## Danio rerio sirt5 (NAD-dependent protein deacylase sirtuin-5, mitochondrial)

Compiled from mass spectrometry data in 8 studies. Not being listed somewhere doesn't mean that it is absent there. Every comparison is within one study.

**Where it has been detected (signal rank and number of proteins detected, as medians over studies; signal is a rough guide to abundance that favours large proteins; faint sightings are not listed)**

• retina	rank 160 of 1300 (1 study)
• brain	rank 430 of 800 (1 study)
• ventricle	rank 1400 of 5000 (1 study)
• sperm	rank 1700 of 4700 (1 study)
• atrium	rank 1800 of 5300 (1 study)
• liver	rank 2500 of 5200 (1 study)
• larva	rank 3900 of 6000 (1 study)
• larval trunk	rank 4400 of 6800 (1 study)
• embryo	rank 5000 of 7700 (1 study)